**rpsM, Small ribosomal subunit protein uS13 in Yersinia pestis**

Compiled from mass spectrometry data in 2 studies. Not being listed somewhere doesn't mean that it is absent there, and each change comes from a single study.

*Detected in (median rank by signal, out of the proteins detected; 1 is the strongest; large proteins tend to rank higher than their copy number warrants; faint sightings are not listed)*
cultured cells  #50 of 1600 (1 study)
flea proventriculus (Yersinia pestis with Xenopsylla cheopis)  #110 of 1300 (1 study)

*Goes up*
hdfR deletion vs wild type, grown at 37 °C [Yersinia pestis KIM10+ grown in LB broth at 37 °C to mid-exponential phase]: 1.7x (n=5)